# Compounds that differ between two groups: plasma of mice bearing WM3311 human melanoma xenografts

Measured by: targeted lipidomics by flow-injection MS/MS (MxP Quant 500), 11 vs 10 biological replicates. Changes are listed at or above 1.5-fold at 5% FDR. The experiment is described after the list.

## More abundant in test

| molecule | fold change | consistent replicates | q |
| --- | --- | --- | --- |
| SM 18:1;O2/18:0 | 4.9-fold | 11/11 | 9e-11 |
| SM 18:1;O2/16:1;O | 3.7-fold | 11/11 | 4e-11 |
| TG 20:4_36:4 | 3.5-fold | 11/11 | 2e-06 |
| SM 18:1;O2/18:1 | 3.3-fold | 11/11 | 2e-10 |
| TG 18:0_32:0 | 3.1-fold | 10/11 | 0.01 |
| CE 20:4 | 3.1-fold | 11/11 | 2e-07 |
| SM 18:1;O2/14:1;O | 3.1-fold | 11/11 | 9e-10 |
| TG 20:5_36:3 | 3-fold | 11/11 | 7e-05 |
| CE 18:2 | 2.9-fold | 11/11 | 9e-10 |
| PC 38:4 | 2.8-fold | 11/11 | 2e-08 |
| TG 18:0_30:0 | 2.6-fold | 10/11 | 0.03 |
| TG 20:4_36:5 | 2.6-fold | 10/11 | 0.001 |
| TG 17:1_36:4 | 2.6-fold | 10/11 | 0.01 |
| CE 18:3 | 2.6-fold | 11/11 | 2e-07 |
| PC 36:4 | 2.5-fold | 11/11 | 1e-07 |
| Cer 18:1;O2/18:0 | 2.5-fold | 11/11 | 4e-07 |
| TG 18:0_38:7 | 2.4-fold | 11/11 | 3e-06 |
| TG 18:0_32:1 | 2.4-fold | 10/11 | 0.03 |
| PC 32:3 | 2.4-fold | 11/11 | 6e-09 |
| PC O-36:5 | 2.4-fold | 11/11 | 4e-07 |
| TG 20:3_36:5 | 2.3-fold | 11/11 | 4e-07 |
| TG 18:0_32:2 | 2.3-fold | 10/11 | 0.03 |
| CE 22:6 | 2.3-fold | 11/11 | 3e-06 |
| TG 16:0_32:0 | 2.3-fold | 10/11 | 0.02 |
| SM 18:1;O2/16:0 | 2.3-fold | 11/11 | 3e-09 |
| TG 18:0_36:5 | 2.3-fold | 11/11 | 0.0001 |
| TG 20:4_36:3 | 2.3-fold | 11/11 | 5e-05 |
| PC 40:6 | 2.3-fold | 11/11 | 2e-07 |
| TG 18:3_36:1 | 2.3-fold | 10/11 | 0.008 |
| TG 18:0_38:6 | 2.3-fold | 11/11 | 6e-05 |
| TG 16:0_34:0 | 2.2-fold | 10/11 | 0.03 |
| PC O-32:2 | 2.2-fold | 11/11 | 2e-08 |
| TG 18:0_34:2 | 2.2-fold | 10/11 | 0.02 |
| TG 18:2_38:6 | 2.2-fold | 11/11 | 0.0001 |
| TG 20:5_36:2 | 2.2-fold | 10/11 | 0.0009 |
| TG 17:1_38:5 | 2.2-fold | 10/11 | 0.0004 |
| TG 17:1_36:5 | 2.2-fold | 10/11 | 0.003 |
| PC 34:2 | 2.2-fold | 11/11 | 6e-07 |
| TG 18:0_36:3 | 2.2-fold | 10/11 | 0.004 |
| TG 18:0_36:2 | 2.2-fold | 10/11 | 0.004 |
| PC O-38:4 | 2.2-fold | 11/11 | 2e-07 |
| TG 18:3_34:0 | 2.2-fold | 10/11 | 0.05 |
| PC O-36:4 | 2.2-fold | 11/11 | 8e-07 |
| TG 17:1_38:6 | 2.2-fold | 10/11 | 0.0009 |
| PC O-38:5 | 2.2-fold | 11/11 | 3e-07 |
| LPC 28:1 | 2.1-fold | 11/11 | 1e-05 |
| PC O-38:6 | 2.1-fold | 11/11 | 1e-07 |
| PC 28:1 | 2.1-fold | 11/11 | 7e-07 |
| TG 22:6_32:0 | 2.1-fold | 10/11 | 0.001 |
| TG 18:3_32:0 | 2.1-fold | 10/11 | 0.05 |
| TG 18:3_36:3 | 2.1-fold | 10/11 | 0.01 |
| SM 18:1;O2/26:0 | 2.1-fold | 11/11 | 2e-07 |
| PC 38:0 | 2.1-fold | 11/11 | 2e-07 |
| PC O-34:3 | 2.1-fold | 11/11 | 3e-06 |
| TG 20:4_34:0 | 2-fold | 10/11 | 0.01 |
| LPC 24:0 | 2-fold | 11/11 | 6e-07 |
| CE 20:5 | 2-fold | 11/11 | 5e-06 |
| TG 20:4_32:0 | 2-fold | 10/11 | 0.01 |
| TG 18:1_36:5 | 2-fold | 10/11 | 0.0006 |
| PC O-30:2 | 2-fold | 11/11 | 2e-07 |
| SM 18:1;O2/16:1 | 2-fold | 11/11 | 2e-08 |
| TG 18:0_34:3 | 2-fold | 10/11 | 0.02 |
| TG 18:3_38:5 | 2-fold | 11/11 | 0.0004 |
| PC 34:4 | 2-fold | 11/11 | 5e-05 |
| PC 36:6 | 2-fold | 11/11 | 3e-06 |
| TG 18:0_36:4 | 2-fold | 10/11 | 0.006 |
| TG 18:2_38:5 | 2-fold | 10/11 | 0.002 |
| TG 18:1_38:7 | 1.9-fold | 11/11 | 0.0005 |
| PC 38:6 | 1.9-fold | 11/11 | 7e-07 |
| PC O-40:1 | 1.9-fold | 11/11 | 5e-06 |
| SM 18:1;O2/24:1;O | 1.9-fold | 11/11 | 5e-07 |
| PC 36:2 | 1.9-fold | 11/11 | 4e-07 |
| PC O-34:2 | 1.9-fold | 11/11 | 8e-07 |
| TG 20:5_34:2 | 1.9-fold | 10/11 | 0.01 |
| SM 18:1;O2/26:1 | 1.9-fold | 11/11 | 2e-06 |
| TG 18:2_36:1 | 1.9-fold | 10/11 | 0.02 |
| TG 18:2_34:0 | 1.9-fold | 10/11 | 0.05 |
| TG 20:5_34:0 | 1.9-fold | 10/11 | 0.03 |
| TG 18:1_36:0 | 1.9-fold | 10/11 | 0.02 |
| TG 17:0_36:4 | 1.9-fold | 11/11 | 0.001 |
| SM 18:1;O2/20:2 | 1.9-fold | 11/11 | 2e-05 |
| TG 18:2_36:5 | 1.9-fold | 10/11 | 0.008 |
| TG 18:2_36:0 | 1.9-fold | 10/11 | 0.01 |
| PC O-42:4 | 1.9-fold | 11/11 | 1e-05 |
| PC O-36:2 | 1.9-fold | 11/11 | 7e-06 |
| PC O-40:6 | 1.8-fold | 11/11 | 2e-06 |
| TG 16:0_38:6 | 1.8-fold | 10/11 | 0.001 |
| PC O-36:0 | 1.8-fold | 11/11 | 5e-07 |
| PC 30:0 | 1.8-fold | 11/11 | 2e-05 |
| TG 22:6_34:3 | 1.8-fold | 10/11 | 0.02 |
| TG 18:3_36:2 | 1.8-fold | 10/11 | 0.04 |
| PC O-42:3 | 1.8-fold | 11/11 | 6e-05 |
| TG 20:5_34:1 | 1.8-fold | 10/11 | 0.03 |
| PC 24:0 | 1.7-fold | 10/11 | 0.002 |
| TG 17:0_34:2 | 1.7-fold | 10/11 | 0.007 |
| Hex2Cer 18:1;O2/16:0 | 1.7-fold | 11/11 | 0.02 |
| SM 18:1;O2/22:1;O | 1.7-fold | 11/11 | 4e-06 |
| TG 18:2_36:3 | 1.7-fold | 10/11 | 0.02 |
| TG 20:4_36:2 | 1.7-fold | 10/11 | 0.008 |
| TG 22:6_34:2 | 1.7-fold | 11/11 | 0.002 |
| TG 20:4_34:2 | 1.7-fold | 9/11 | 0.006 |
| PC O-38:0 | 1.7-fold | 11/11 | 1e-05 |
| PC 42:2 | 1.7-fold | 11/11 | 9e-06 |
| PC 36:1 | 1.7-fold | 11/11 | 6e-06 |
| TG 18:1_36:4 | 1.7-fold | 10/11 | 0.05 |
| PC 36:5 | 1.6-fold | 11/11 | 0.0001 |
| TG 18:1_38:5 | 1.6-fold | 10/11 | 0.003 |
| PC 42:1 | 1.6-fold | 11/11 | 6e-05 |
| TG 18:2_36:4 | 1.6-fold | 10/11 | 0.01 |
| PC 42:4 | 1.6-fold | 11/11 | 9e-05 |
| PC O-36:3 | 1.6-fold | 11/11 | 0.0003 |
| LPC 18:2 | 1.5-fold | 11/11 | 0.0004 |
| TG 18:1_38:6 | 1.5-fold | 10/11 | 0.002 |
| Hex3Cer 18:1;O2/16:0 | 1.5-fold | 11/11 | 0.002 |
| LPC 18:0 | 1.5-fold | 11/11 | 5e-05 |
| LPC 20:4 | 1.5-fold | 11/11 | 0.0003 |

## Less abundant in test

| name | fold change | consistent replicates | q |
| --- | --- | --- | --- |
| TG 20:3_32:2 | 2.6-fold | 10/11 | 0.008 |
| Cer 18:0;O2/24:1 | 2.4-fold | 11/11 | 0.002 |
| LPC 16:1 | 2.3-fold | 11/11 | 2e-07 |
| HexCer 18:1;O2/20:0 | 2.1-fold | 10/11 | 0.008 |
| TG 20:3_32:1 | 2-fold | 10/11 | 0.02 |
| TG 20:3_34:1 | 2-fold | 10/11 | 0.01 |
| TG 22:5_32:1 | 1.7-fold | 10/11 | 0.02 |
| TG 16:1_38:3 | 1.7-fold | 9/11 | 0.04 |
| CE 16:1 | 1.6-fold | 11/11 | 0.0004 |
| TG 20:3_34:2 | 1.6-fold | 9/11 | 0.01 |

What differed: long-chain triglyceride ketogenic diet vs control diet. Mice carrying xenografts of WM3311, a BRAF/NRAS wild-type human melanoma line, were fed a control diet or a long-chain triglyceride ketogenic diet (fat to carbohydrate plus protein 8:1) once tumours had formed. Plasma was then profiled with a targeted lipid panel covering glycerolipids, phospholipids, sphingolipids and cholesteryl esters.

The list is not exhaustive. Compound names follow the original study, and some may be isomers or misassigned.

Sphingomyelins lead the increases, including the hydroxylated SM 18:1;O2/16:1;O and SM 18:1;O2/14:1;O. Cholesteryl esters of polyunsaturated fatty acids (CE 20:4, CE 18:2, CE 18:3, CE 22:6) also rise. Several species carrying 20:3 or 16:1 chains, including LPC 16:1 and CE 16:1, fall.